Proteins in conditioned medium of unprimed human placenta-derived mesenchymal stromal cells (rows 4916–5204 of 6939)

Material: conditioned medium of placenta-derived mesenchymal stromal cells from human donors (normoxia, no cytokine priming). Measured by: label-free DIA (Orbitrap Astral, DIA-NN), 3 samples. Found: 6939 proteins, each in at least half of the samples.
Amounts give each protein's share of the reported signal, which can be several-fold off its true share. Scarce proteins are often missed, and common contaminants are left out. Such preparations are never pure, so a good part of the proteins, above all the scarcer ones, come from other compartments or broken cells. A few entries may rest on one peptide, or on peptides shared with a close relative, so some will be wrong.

MFSD10 Major facilitator superfamily domain-containing protein 10 [1.7 ppm, known location: nucleus and cell membrane]
TFB1M Dimethyladenosine transferase 1, mitochondrial [1.7 ppm, known location: mitochondrion]
ALG9 Alpha-1,2-mannosyltransferase ALG9 [1.7 ppm, known location: endoplasmic reticulum]
CHMP2B Charged multivesicular body protein 2b [1.7 ppm, known location: cytoplasm and cytosol]
MAN2A2 Alpha-mannosidase 2x [1.7 ppm, known location: Golgi]
CCDC86 Coiled-coil domain-containing protein 86 [1.7 ppm, known location: nucleus and chromosome]
MRPL24 Large ribosomal subunit protein uL24m [1.7 ppm, known location: mitochondrion]
ACOX2 Peroxisomal acyl-coenzyme A oxidase 2 [1.7 ppm, known location: peroxisome]
XAB2 Pre-mRNA-splicing factor SYF1 [1.7 ppm, known location: nucleus]
PIGG GPI ethanolamine phosphate transferase 2, catalytic subunit [1.7 ppm, known location: endoplasmic reticulum]
RASA2 Ras GTPase-activating protein 2 [1.7 ppm, known location: cytoplasm and perinuclear region]
MDP1 Magnesium-dependent phosphatase 1 [1.7 ppm, found in 2 of 3]
TENM3 Teneurin-3 [1.7 ppm, known location: cell membrane and cell projection]
CMIP C-Maf-inducing protein [1.7 ppm, known location: nucleus and cytoplasm]
WIPF1 WAS/WASL-interacting protein family member 1 [1.7 ppm, known location: cytoplasmic vesicle and cytoplasm]
ACBD5 Acyl-CoA-binding domain-containing protein 5 [1.7 ppm, known location: peroxisome]
SUPV3L1 ATP-dependent RNA helicase SUPV3L1, mitochondrial [1.6 ppm, known location: nucleus and mitochondrion]
ELOVL5 Very long chain fatty acid elongase 5 [1.6 ppm, known location: endoplasmic reticulum and cell projection]
MRGBP MRG/MORF4L-binding protein [1.6 ppm, found in 2 of 3, known location: nucleus]
PPP1R13L RelA-associated inhibitor [1.6 ppm, known location: cytoplasm and nucleus]
NIFK MKI67 FHA domain-interacting nucleolar phosphoprotein [1.6 ppm, known location: nucleus and nucleolus]
PIH1D1 PIH1 domain-containing protein 1 [1.6 ppm, known location: nucleus]
SIN3A Paired amphipathic helix protein Sin3a [1.6 ppm, known location: nucleus and nucleolus]
BOLA3 BolA-like protein 3 [1.6 ppm, known location: mitochondrion]
ARHGEF17 Rho guanine nucleotide exchange factor 17 [1.6 ppm]
DAP3 Small ribosomal subunit protein mS29 [1.6 ppm, known location: mitochondrion]
GALNT16 Polypeptide N-acetylgalactosaminyltransferase 16 [1.6 ppm, known location: Golgi]
SUSD5 Sushi domain-containing protein 5 [1.6 ppm, known location: membrane]
VPS39 Vam6/Vps39-like protein [1.6 ppm, known location: cytoplasm and lysosome]
STX18 Syntaxin-18 [1.6 ppm, known location: endoplasmic reticulum and Golgi]
SPG21 Maspardin [1.6 ppm, found in 2 of 3, known location: cytoplasm and cytosol]
ALDH1A1 Aldehyde dehydrogenase 1A1 [1.6 ppm, found in 2 of 3, known location: cytoplasm and cytosol]
FBXO44 F-box only protein 44 [1.6 ppm]
NT5DC3 5'-nucleotidase domain-containing protein 3 [1.6 ppm]
NRXN3 Neurexin-3 [1.6 ppm, known location: presynaptic cell membrane]
KANK1 KN motif and ankyrin repeat domain-containing protein 1 [1.6 ppm, known location: cytoplasm and cell cortex]
MED30 Mediator of RNA polymerase II transcription subunit 30 [1.6 ppm, known location: nucleus]
HCLS1 Hematopoietic lineage cell-specific protein [1.6 ppm, known location: membrane and cytoplasm]
ZYG11B Protein zyg-11 homolog B [1.6 ppm, known location: cytoplasm]
FRG1 Protein FRG1 [1.6 ppm, found in 2 of 3, known location: nucleus and cajal body]
TIMM10 Mitochondrial import inner membrane translocase subunit Tim10 [1.6 ppm, known location: mitochondrion]
IK Protein Red [1.6 ppm, known location: nucleus and nucleoplasm]
ASB6 Ankyrin repeat and SOCS box protein 6 [1.6 ppm, known location: cytoplasm]
SART1 U4/U6.U5 tri-snRNP-associated protein 1 [1.6 ppm, known location: nucleus]
AATF Protein AATF [1.6 ppm, found in 2 of 3, known location: nucleus and nucleolus]
SDHC Succinate dehydrogenase cytochrome b560 subunit, mitochondrial [1.6 ppm, known location: mitochondrion]
ST7L Suppressor of tumorigenicity 7 protein-like [1.6 ppm, known location: membrane]
MITD1 MIT domain-containing protein 1 [1.6 ppm, found in 2 of 3, known location: late endosome membrane and midbody]
COG1 Conserved oligomeric Golgi complex subunit 1 [1.6 ppm, known location: Golgi]
SLC7A2 Cationic amino acid transporter 2 [1.6 ppm, found in 2 of 3, known location: cell membrane]
SLC7A6 Y+L amino acid transporter 2 [1.6 ppm, known location: cell membrane]
ARHGAP10 Rho GTPase-activating protein 10 [1.6 ppm, known location: cytoplasm and perinuclear region]
DHRS7B Dehydrogenase/reductase SDR family member 7B [1.6 ppm, known location: endoplasmic reticulum]
TBC1D2 TBC1 domain family member 2A [1.6 ppm, known location: cytoplasm and cytoplasmic vesicle]
B3GALNT1 UDP-GalNAc:beta-1,3-N-acetylgalactosaminyltransferase 1 [1.6 ppm, known location: Golgi]
NOL4L Nucleolar protein 4-like [1.6 ppm]
GTF3C3 General transcription factor 3C polypeptide 3 [1.6 ppm, known location: nucleus]
ATXN2 Ataxin-2 [1.6 ppm, known location: cytoplasm]
TRIM47 E3 ubiquitin-protein ligase TRIM47 [1.6 ppm, found in 2 of 3, known location: cytoplasm and nucleus]
CHD2 Chromodomain-helicase-DNA-binding protein 2 [1.6 ppm, known location: nucleus]
CTTNBP2NL CTTNBP2 N-terminal-like protein [1.6 ppm, known location: cell projection and lamellipodium]
SNUPN Snurportin-1 [1.6 ppm, known location: nucleus and cytoplasm]
CNTNAP3B/CNTNAP3 Contactin-associated protein-like 3B [1.6 ppm, found in 2 of 3, known location: membrane]
ADCY6 Adenylate cyclase type 6 [1.6 ppm, found in 2 of 3, known location: cell membrane and cell projection]
CCZ1B/CCZ1 Vacuolar fusion protein CCZ1 homolog B [1.6 ppm, known location: lysosome]
BCL2L1 Bcl-2-like protein 1 [1.6 ppm, known location: mitochondrion and cytoplasmic vesicle]
LRRC1 Leucine-rich repeat-containing protein 1 [1.6 ppm, known location: cytoplasm and membrane]
ATXN7L3B Ataxin-7-like protein 3B [1.6 ppm, known location: cytoplasm]
MRPL48 Large ribosomal subunit protein mL48 [1.6 ppm, known location: mitochondrion]
COMMD5 COMM domain-containing protein 5 [1.6 ppm, known location: cytoplasm and nucleus]
FBXO4 F-box only protein 4 [1.6 ppm, known location: cytoplasm]
CBS Cystathionine beta-synthase [1.6 ppm, known location: cytoplasm and nucleus]
AGO3 Protein argonaute-3 [1.6 ppm, found in 2 of 3, known location: cytoplasm and p-body]
FAM118B Protein FAM118B [1.6 ppm, known location: nucleus and cajal body]
NDUFA11 NADH dehydrogenase [ubiquinone] 1 alpha subcomplex subunit 11 [1.6 ppm, known location: mitochondrion]
SMARCAL1 SWI/SNF-related matrix-associated actin-dependent regulator of chromatin subfamily A-like protein 1 [1.6 ppm, known location: nucleus]
PHYKPL 5-phosphohydroxy-L-lysine phospho-lyase [1.6 ppm, found in 2 of 3, known location: mitochondrion]
GEMIN2 Gem-associated protein 2 [1.6 ppm, found in 2 of 3, known location: nucleus and gem]
STX6 Syntaxin-6 [1.6 ppm, known location: Golgi and recycling endosome membrane]
SPC25 Kinetochore protein Spc25 [1.6 ppm, found in 2 of 3, known location: nucleus and chromosome]
MLST8 Target of rapamycin complex subunit LST8 [1.6 ppm, known location: lysosome and cytoplasm]
USP13 Ubiquitin carboxyl-terminal hydrolase 13 [1.5 ppm, known location: cytoplasm]
LAS1L Ribosomal biogenesis protein LAS1L [1.5 ppm, known location: nucleus and nucleolus]
TBL3 Transducin beta-like protein 3 [1.5 ppm, known location: nucleus and nucleolus]
PF4 Platelet factor 4 [1.5 ppm, found in 2 of 3, known location: secreted]
MGST3 Glutathione S-transferase 3, mitochondrial [1.5 ppm, found in 2 of 3, known location: mitochondrion]
GTF2E1 General transcription factor IIE subunit 1 [1.5 ppm, known location: nucleus]
UTP25 U3 small nucleolar RNA-associated protein 25 homolog [1.5 ppm, known location: nucleus and nucleolus]
PDK1 [Pyruvate dehydrogenase (acetyl-transferring)] kinase isozyme 1, mitochondrial [1.5 ppm, known location: mitochondrion]
TRAPPC11 Trafficking protein particle complex subunit 11 [1.5 ppm, known location: Golgi]
CRMP1 Dihydropyrimidinase-related protein 1 [1.5 ppm, known location: cytoplasm and cytoskeleton]
SDSL Serine dehydratase-like [1.5 ppm]
TUBAL3 Tubulin alpha chain-like 3 [1.5 ppm, found in 2 of 3, known location: cytoplasm and cytoskeleton]
GLMP Glycosylated lysosomal membrane protein [1.5 ppm, known location: lysosome]
OLFM1 Noelin [1.5 ppm, known location: secreted and synapse]
IRF9 Interferon regulatory factor 9 [1.5 ppm, known location: cytoplasm and nucleus]
SQLE Squalene monooxygenase [1.5 ppm, known location: microsome membrane and endoplasmic reticulum]
TYMS Thymidylate synthase [1.5 ppm, found in 2 of 3, known location: nucleus and cytoplasm]
PLXND1 Plexin-D1 [1.5 ppm, known location: cell membrane and cell projection]
PLPP3 Phospholipid phosphatase 3 [1.5 ppm, known location: cell membrane and basolateral cell membrane]
MMGT1 ER membrane protein complex subunit 5 [1.5 ppm, known location: endoplasmic reticulum and Golgi]
ARL8A ADP-ribosylation factor-like protein 8A [1.5 ppm, known location: late endosome membrane and lysosome]
BORCS5 BLOC-1-related complex subunit 5 [1.5 ppm, known location: lysosome]
FAR1 Fatty acyl-CoA reductase 1 [1.5 ppm, known location: peroxisome]
TBC1D5 TBC1 domain family member 5 [1.5 ppm, known location: endosome membrane and cytoplasmic vesicle]
TBC1D17 TBC1 domain family member 17 [1.5 ppm, known location: cytoplasmic vesicle and autophagosome]
STX5 Syntaxin-5 [1.5 ppm, known location: endoplasmic reticulum and Golgi]
TAF5L TAF5-like RNA polymerase II p300/CBP-associated factor-associated factor 65 kDa subunit 5L [1.5 ppm, found in 2 of 3, known location: nucleus]
HOMER3 Homer protein homolog 3 [1.5 ppm, known location: cytoplasm and postsynaptic density]
SLC9A6 Sodium/hydrogen exchanger 6 [1.5 ppm, known location: endosome membrane and recycling endosome membrane]
UTP4 U3 small nucleolar RNA-associated protein 4 homolog [1.5 ppm, known location: nucleus and nucleolus]
GMIP GEM-interacting protein [1.5 ppm, found in 2 of 3]
FBXO7 F-box only protein 7 [1.5 ppm, known location: cytoplasm and nucleus]
TRAF3IP1 TRAF3-interacting protein 1 [1.5 ppm, known location: cytoplasm and cytoskeleton]
MACROD1 ADP-ribose glycohydrolase MACROD1 [1.5 ppm, known location: nucleus]
PARP14 Protein mono-ADP-ribosyltransferase PARP14 [1.5 ppm, known location: nucleus and cytoplasm]
GTF3C2 General transcription factor 3C polypeptide 2 [1.5 ppm, known location: nucleus]
PPWD1 Peptidylprolyl isomerase domain and WD repeat-containing protein 1 [1.5 ppm, known location: nucleus]
ASDURF ASNSD1 upstream open reading frame protein [1.5 ppm, known location: cytoplasm]
MTMR12 Myotubularin-related protein 12 [1.5 ppm, found in 2 of 3, known location: cytoplasm and sarcoplasmic reticulum]
SH3BGRL2 SH3 domain-binding glutamic acid-rich-like protein 2 [1.5 ppm, known location: nucleus]
RSPRY1 RING finger and SPRY domain-containing protein 1 [1.5 ppm, known location: secreted]
EMC4 ER membrane protein complex subunit 4 [1.5 ppm, known location: endoplasmic reticulum]
MAPK8 Mitogen-activated protein kinase 8 [1.5 ppm, found in 2 of 3, known location: cytoplasm and nucleus]
RABGEF1 Rab5 GDP/GTP exchange factor [1.5 ppm, known location: cytoplasm and early endosome]
SEZ6L2 Seizure 6-like protein 2 [1.5 ppm, known location: cell membrane and endoplasmic reticulum]
TDP1 Tyrosyl-DNA phosphodiesterase 1 [1.5 ppm, found in 2 of 3, known location: nucleus and cytoplasm]
ZC3H4 Zinc finger CCCH domain-containing protein 4 [1.5 ppm, known location: chromosome]
VTI1B Vesicle transport through interaction with t-SNAREs homolog 1B [1.5 ppm, known location: early endosome membrane and late endosome membrane]
EDC3 Enhancer of mRNA-decapping protein 3 [1.5 ppm, known location: cytoplasm and p-body]
CRNN Cornulin [1.5 ppm, known location: cytoplasm]
IL17RA Interleukin-17 receptor A [1.5 ppm, known location: cell membrane and secreted]
IFT52 Intraflagellar transport protein 52 homolog [1.5 ppm, found in 2 of 3, known location: cell projection and cilium]
BCAP29 B-cell receptor-associated protein 29 [1.5 ppm, known location: endoplasmic reticulum]
ANKZF1 tRNA endonuclease ANKZF1 [1.4 ppm, found in 2 of 3, known location: cytoplasm]
RGN Regucalcin [1.4 ppm, known location: cytoplasm]
RABGAP1 Rab GTPase-activating protein 1 [1.4 ppm, known location: cytoplasm and cytosol]
TOE1 Target of EGR1 protein 1 [1.4 ppm, known location: nucleus and nucleolus]
FMNL2 Formin-like protein 2 [1.4 ppm, known location: cytoplasm]
GDAP2 Ganglioside-induced differentiation-associated protein 2 [1.4 ppm]
ACAN Aggrecan core protein [1.4 ppm, found in 2 of 3, known location: secreted and extracellular space]
MRPL18 Large ribosomal subunit protein uL18m [1.4 ppm, known location: mitochondrion]
TK1 Thymidine kinase, cytosolic [1.4 ppm, found in 2 of 3, known location: cytoplasm]
TERF2IP Telomeric repeat-binding factor 2-interacting protein 1 [1.4 ppm, known location: nucleus and cytoplasm]
DDX56 Probable ATP-dependent RNA helicase DDX56 [1.4 ppm, known location: nucleus and nucleolus]
EEFSEC Selenocysteine-specific elongation factor [1.4 ppm, known location: cytoplasm and nucleus]
MFAP1 Microfibrillar-associated protein 1 [1.4 ppm, known location: nucleus]
TXNIP Thioredoxin-interacting protein [1.4 ppm, known location: cytoplasm and nucleus]
Mgu Uroporphyrinogen-III synthase [1.4 ppm, known location: cytoplasm and cytosol]
DPH5 Diphthine methyl ester synthase [1.4 ppm]
BCL9L B-cell CLL/lymphoma 9-like protein [1.4 ppm, known location: nucleus]
ARFIP2 Arfaptin-2 [1.4 ppm, known location: Golgi]
NUB1 NEDD8 ultimate buster 1 [1.4 ppm, known location: nucleus]
RAPGEF6 Rap guanine nucleotide exchange factor 6 [1.4 ppm, known location: cytoplasm and cell membrane]
TTC7B Tetratricopeptide repeat protein 7B [1.4 ppm, known location: cytoplasm and cytosol]
NDUFAF2 NADH dehydrogenase [ubiquinone] 1 alpha subcomplex assembly factor 2 [1.4 ppm, known location: mitochondrion]
RAB6C Ras-related protein Rab-6C [1.4 ppm, known location: nucleus and cytoplasm]
CDK17 Cyclin-dependent kinase 17 [1.4 ppm]
LARP4B La-related protein 4B [1.4 ppm, known location: cytoplasm and cytosol]
TAP1 Antigen peptide transporter 1 [1.4 ppm, known location: endoplasmic reticulum]
ANKRD44 Serine/threonine-protein phosphatase 6 regulatory ankyrin repeat subunit B [1.4 ppm]
UTP3 Something about silencing protein 10 [1.4 ppm, found in 2 of 3, known location: nucleus and nucleolus]
CDKN2AIP CDKN2A-interacting protein [1.4 ppm, known location: nucleus and nucleoplasm]
FADS1 Acyl-CoA (8-3)-desaturase [1.4 ppm, known location: endoplasmic reticulum and mitochondrion]
FAM120B Constitutive coactivator of peroxisome proliferator-activated receptor gamma [1.4 ppm, known location: nucleus]
CCN3 CCN family member 3 [1.4 ppm, known location: secreted and cytoplasm]
TVP23B Golgi apparatus membrane protein TVP23 homolog B [1.4 ppm, found in 2 of 3, known location: membrane]
AKAP13 A-kinase anchor protein 13 [1.4 ppm, known location: cytoplasm and cytosol]
C9orf78 Splicing factor C9orf78 [1.4 ppm, found in 2 of 3, known location: nucleus and chromosome]
BNIP2 BCL2/adenovirus E1B 19 kDa protein-interacting protein 2 [1.4 ppm, known location: cytoplasm and perinuclear region]
SELENOS Selenoprotein S [1.4 ppm, known location: endoplasmic reticulum and cytoplasm]
PUM1 Pumilio homolog 1 [1.4 ppm, known location: cytoplasm and p-body]
ATP8B1 Phospholipid-transporting ATPase IC [1.4 ppm, known location: cell membrane and apical cell membrane]
GMEB2 Glucocorticoid modulatory element-binding protein 2 [1.4 ppm, found in 2 of 3, known location: nucleus and cytoplasm]
DGCR2 Integral membrane protein DGCR2/IDD [1.4 ppm, known location: membrane]
PEG10 Retrotransposon-derived protein PEG10 [1.4 ppm, known location: extracellular vesicle membrane and cytoplasm]
KGD4 Alpha-ketoglutarate dehydrogenase component 4 [1.4 ppm, known location: mitochondrion]
NAA30 N-alpha-acetyltransferase 30 [1.4 ppm, known location: cytoplasm and nucleus]
MTIF2 Translation initiation factor IF-2, mitochondrial [1.4 ppm, found in 2 of 3, known location: mitochondrion]
TRIM26 Tripartite motif-containing protein 26 [1.4 ppm, found in 2 of 3, known location: cytoplasm and nucleus]
INTS2 Integrator complex subunit 2 [1.4 ppm, known location: nucleus and cytoplasm]
GSTA4 Glutathione S-transferase A4 [1.4 ppm, found in 2 of 3, known location: cytoplasm]
SAMD9 Sterile alpha motif domain-containing protein 9 [1.4 ppm, known location: cytoplasm]
PTPRE Receptor-type tyrosine-protein phosphatase epsilon [1.4 ppm, known location: cell membrane and cytoplasm]
RALGPS2 Ras-specific guanine nucleotide-releasing factor RalGPS2 [1.4 ppm, known location: cytoplasm and cell membrane]
IL13RA1 Interleukin-13 receptor subunit alpha-1 [1.4 ppm, known location: membrane]
CASP7 Caspase-7 [1.4 ppm, known location: cytoplasm and cytosol]
TANC1 Protein TANC1 [1.4 ppm, known location: postsynaptic density]
PRKAB2 5'-AMP-activated protein kinase subunit beta-2 [1.4 ppm]
TSR2 Pre-rRNA-processing protein TSR2 homolog [1.4 ppm, found in 2 of 3]
WDR73 Integrator complex assembly factor WDR73 [1.4 ppm, found in 2 of 3, known location: cytoplasm and cytoskeleton]
GEMIN4 Gem-associated protein 4 [1.4 ppm, known location: cytoplasm and nucleus]
STAT5B Signal transducer and activator of transcription 5B [1.4 ppm, known location: cytoplasm and nucleus]
GAPDHS Glyceraldehyde-3-phosphate dehydrogenase, testis-specific [1.4 ppm, known location: cytoplasm]
NAF1 H/ACA ribonucleoprotein complex non-core subunit NAF1 [1.4 ppm, known location: cytoplasm and nucleus]
BLOC1S2 Biogenesis of lysosome-related organelles complex 1 subunit 2 [1.4 ppm, known location: cytoplasm and cytoskeleton]
CHAMP1 Chromosome alignment-maintaining phosphoprotein 1 [1.4 ppm, known location: nucleus and chromosome]
GPAM Glycerol-3-phosphate acyltransferase 1, mitochondrial [1.4 ppm, found in 2 of 3, known location: mitochondrion]
MDGA1 MAM domain-containing glycosylphosphatidylinositol anchor protein 1 [1.4 ppm, known location: cell membrane]
MRPS2 Small ribosomal subunit protein uS2m [1.3 ppm, known location: mitochondrion]
TOR3A Torsin-3A [1.3 ppm, known location: cytoplasm and endoplasmic reticulum]
DLG5 Disks large homolog 5 [1.3 ppm, found in 2 of 3, known location: cell junction and cell membrane]
SH2B1 SH2B adapter protein 1 [1.3 ppm, known location: cytoplasm and membrane]
RTF2 Replication termination factor 2 [1.3 ppm, known location: chromosome]
CPEB4 Cytoplasmic polyadenylation element-binding protein 4 [1.3 ppm, known location: cytoplasm and cell projection]
NOMO1 BOS complex subunit NOMO1 [1.3 ppm, known location: endoplasmic reticulum]
PATL1 Protein PAT1 homolog 1 [1.3 ppm, known location: cytoplasm and p-body]
STK25 Serine/threonine-protein kinase 25 [1.3 ppm, known location: cytoplasm and Golgi]
PAF1 RNA polymerase II-associated factor 1 homolog [1.3 ppm, known location: nucleus]
TMEM245 Transmembrane protein 245 [1.3 ppm, known location: membrane]
EXOG Nuclease EXOG, mitochondrial [1.3 ppm, known location: mitochondrion]
TPPP3 Tubulin polymerization-promoting protein family member 3 [1.3 ppm, found in 2 of 3, known location: cytoplasm and cytoskeleton]
GRIPAP1 GRIP1-associated protein 1 [1.3 ppm, known location: early endosome membrane and recycling endosome membrane]
MBD2 Methyl-CpG-binding domain protein 2 [1.3 ppm, known location: nucleus and chromosome]
OSCP1 Protein OSCP1 [1.3 ppm, known location: basal cell membrane]
EMC3 ER membrane protein complex subunit 3 [1.3 ppm, known location: endoplasmic reticulum]
SMAD2 Mothers against decapentaplegic homolog 2 [1.3 ppm, known location: cytoplasm and nucleus]
DNAJC25 DnaJ homolog subfamily C member 25 [1.3 ppm, known location: membrane]
CDC42EP1 Cdc42 effector protein 1 [1.3 ppm, known location: endomembrane system and cytoplasm]
HAUS3 HAUS augmin-like complex subunit 3 [1.3 ppm, found in 2 of 3, known location: cytoplasm and cytoskeleton]
CHURC1 Protein Churchill [1.3 ppm, found in 2 of 3]
KRAS GTPase KRas [1.3 ppm, known location: cell membrane and endomembrane system]
MFN2 Mitofusin-2 [1.3 ppm, known location: mitochondrion]
USP46 Ubiquitin carboxyl-terminal hydrolase 46 [1.3 ppm, known location: cytoplasm]
RTL8C Retrotransposon Gag-like protein 8C [1.3 ppm]
RNF20 E3 ubiquitin-protein ligase BRE1A [1.3 ppm, known location: nucleus]
EP300 Histone acetyltransferase p300 [1.3 ppm, found in 2 of 3, known location: cytoplasm and nucleus]
HAUS8 HAUS augmin-like complex subunit 8 [1.3 ppm, found in 2 of 3, known location: cytoplasm and cytoskeleton]
NCR3LG1 Natural cytotoxicity triggering receptor 3 ligand 1 [1.3 ppm, known location: cell membrane]
MED4 Mediator of RNA polymerase II transcription subunit 4 [1.3 ppm, found in 2 of 3, known location: nucleus]
LRCH3 DISP complex protein LRCH3 [1.3 ppm, known location: cytoplasm]
SLAIN2 SLAIN motif-containing protein 2 [1.3 ppm, known location: cytoplasm and cytoskeleton]
YIF1A Protein YIF1A [1.3 ppm, known location: endoplasmic reticulum and Golgi]
ARMCX1 Armadillo repeat-containing X-linked protein 1 [1.3 ppm, known location: mitochondrion]
YTHDC2 3'-5' RNA helicase YTHDC2 [1.3 ppm, known location: cytoplasm and perinuclear region]
MELTF Melanotransferrin [1.3 ppm, known location: cell membrane]
AKAP8L A-kinase anchor protein 8-like [1.3 ppm, known location: nucleus and pml body]
AGPAT1 1-acyl-sn-glycerol-3-phosphate acyltransferase alpha [1.3 ppm, known location: endoplasmic reticulum]
UBAC1 Ubiquitin-associated domain-containing protein 1 [1.3 ppm, known location: cytoplasm]
SCAF4 SR-related and CTD-associated factor 4 [1.3 ppm, known location: nucleus]
VPS37A Vacuolar protein sorting-associated protein 37A [1.3 ppm, known location: late endosome membrane and nucleus]
S1PR1 Sphingosine 1-phosphate receptor 1 [1.3 ppm, found in 2 of 3, known location: cell membrane and endosome]
ERCC4 DNA repair endonuclease XPF [1.3 ppm, known location: nucleus and chromosome]
RFLNB Refilin-B [1.3 ppm, known location: cytoplasm and cytoskeleton]
RAC3 Ras-related C3 botulinum toxin substrate 3 [1.3 ppm, known location: cytoplasm and endomembrane system]
KCNAB2 Voltage-gated potassium channel subunit beta-2 [1.3 ppm, known location: cytoplasm and membrane]
SLC67A1 Solute carrier family 67 member A1 [1.3 ppm, known location: apical cell membrane]
AKT3 RAC-gamma serine/threonine-protein kinase [1.3 ppm, known location: nucleus and cytoplasm]
BSCL2 Seipin [1.3 ppm, known location: endoplasmic reticulum and lipid droplet]
ALG1 Chitobiosyldiphosphodolichol beta-mannosyltransferase [1.3 ppm, known location: endoplasmic reticulum]
NADK2 NAD kinase 2, mitochondrial [1.3 ppm, known location: mitochondrion]
RWDD4 RWD domain-containing protein 4 [1.3 ppm]
ARPIN Arpin [1.3 ppm, found in 2 of 3, known location: cell projection and lamellipodium]
SCG3 Secretogranin-3 [1.3 ppm, known location: cytoplasmic vesicle and secretory vesicle]
PHLDA2 Pleckstrin homology-like domain family A member 2 [1.3 ppm, known location: cytoplasm and membrane]
NBEAL2 Neurobeachin-like protein 2 [1.3 ppm, known location: endoplasmic reticulum]
FRMD4A FERM domain-containing protein 4A [1.3 ppm, known location: cytoplasm and cytoskeleton]
TTC38 Tetratricopeptide repeat protein 38 [1.3 ppm]
ISY1 Pre-mRNA-splicing factor ISY1 homolog [1.3 ppm, known location: nucleus]
TMEM231 Transmembrane protein 231 [1.3 ppm, known location: cell projection and cilium membrane]
BECN1 Beclin-1 [1.3 ppm, found in 2 of 3, known location: cytoplasm and Golgi]
MED24 Mediator of RNA polymerase II transcription subunit 24 [1.3 ppm, known location: nucleus]
ACTR8 Actin-related protein 8 [1.3 ppm, found in 2 of 3, known location: nucleus and chromosome]
IGFBP1 Insulin-like growth factor-binding protein 1 [1.3 ppm, known location: secreted]
RAB31 Ras-related protein Rab-31 [1.3 ppm, known location: Golgi and early endosome]
GPAT3 Glycerol-3-phosphate acyltransferase 3 [1.3 ppm, known location: endoplasmic reticulum]
DPAGT1 UDP-N-acetylglucosamine--dolichyl-phosphate N-acetylglucosaminephosphotransferase [1.3 ppm, known location: endoplasmic reticulum]
IL1A Interleukin-1 alpha [1.3 ppm, found in 2 of 3, known location: nucleus and cytoplasm]
CDH4 Cadherin-4 [1.3 ppm, known location: cell membrane]
NUDT16L1 Tudor-interacting repair regulator protein [1.3 ppm, known location: nucleus]
NMRAL1 NmrA-like family domain-containing protein 1 [1.3 ppm, found in 2 of 3, known location: cytoplasm and perinuclear region]
UVRAG UV radiation resistance-associated gene protein [1.3 ppm, known location: late endosome and lysosome]
DUSP23 Dual specificity protein phosphatase 23 [1.3 ppm, found in 2 of 3, known location: cytoplasm and cytosol]
SPTBN2 Spectrin beta chain, non-erythrocytic 2 [1.3 ppm, known location: cytoplasm and cytoskeleton]
GFM2 Ribosome-releasing factor 2, mitochondrial [1.3 ppm, known location: mitochondrion]
AFTPH Aftiphilin [1.2 ppm, found in 2 of 3, known location: cytoplasm and perinuclear region]
PLEKHA2 Pleckstrin homology domain-containing family A member 2 [1.2 ppm, known location: cytoplasm and cell membrane]
MRPS6 Small ribosomal subunit protein bS6m [1.2 ppm, known location: mitochondrion]
PCIF1 mRNA (2'-O-methyladenosine-N(6)-)-methyltransferase [1.2 ppm, found in 2 of 3, known location: nucleus]
USP34 Ubiquitin carboxyl-terminal hydrolase 34 [1.2 ppm]
WDR45 WD repeat domain phosphoinositide-interacting protein 4 [1.2 ppm, known location: preautophagosomal structure and cytoplasm]
C2CD5 C2 domain-containing protein 5 [1.2 ppm, known location: cytoplasmic vesicle membrane and cytoplasm]
MAP4K3 Mitogen-activated protein kinase kinase kinase kinase 3 [1.2 ppm]
SLC27A4 Long-chain fatty acid transport protein 4 [1.2 ppm, known location: endoplasmic reticulum]
GTPBP10 GTP-binding protein 10 [1.2 ppm, known location: nucleus and nucleolus]
SMARCB1 SWI/SNF-related matrix-associated actin-dependent regulator of chromatin subfamily B member 1 [1.2 ppm, known location: nucleus]
UMAD1 UBAP1-MVB12-associated (UMA)-domain containing protein 1 [1.2 ppm]
EMC6 ER membrane protein complex subunit 6 [1.2 ppm, known location: endoplasmic reticulum]
RAP2A Ras-related protein Rap-2a [1.2 ppm, known location: midbody and cell projection]